Title: Headspace volatiles of Zingiber ottensii rhizome from Indonesia

Zingiber ottensii is a ginger relative with dark purple-fleshed rhizomes, used in traditional medicine in Southeast Asia. Sliced Indonesian rhizomes were gently heated in sealed vials, and the released volatiles were collected on a microextraction fibre and identified by gas chromatography–mass spectrometry.

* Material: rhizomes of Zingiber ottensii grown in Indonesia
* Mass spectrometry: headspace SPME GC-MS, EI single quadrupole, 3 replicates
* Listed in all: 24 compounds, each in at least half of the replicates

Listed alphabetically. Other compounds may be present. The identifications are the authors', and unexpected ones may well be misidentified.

Compound	Found in
4-Carene	3/3
4-Isopropyl-1-methylcyclohex-2-enol	3/3
alpha-Phellandrene	3/3
alpha-Pinene	3/3
alpha-Terpineol	3/3
beta-Guaiene	3/3
beta-Myrcene	3/3
beta-Phellandrene	3/3
beta-Pinene	3/3
Borneol	3/3
Bornyl acetate	3/3
Caryophyllene	3/3
cis-beta-Ocimene	3/3
Copaene	3/3
Eucalyptol	3/3
gamma-Elemene	2/3
gamma-Muurolene	3/3
gamma-Terpinene	3/3
Humulene	3/3
Limonene	3/3
Neral	2/3
o-Cymene	3/3
Pinocarvone	3/3
Thujone	3/3

Monoterpenes such as pinenes, phellandrenes, eucalyptol and terpinene make up much of the list. Sesquiterpenes including copaene, gamma-elemene, gamma-muurolene and beta-guaiene are also present. The list is not ordered by amount.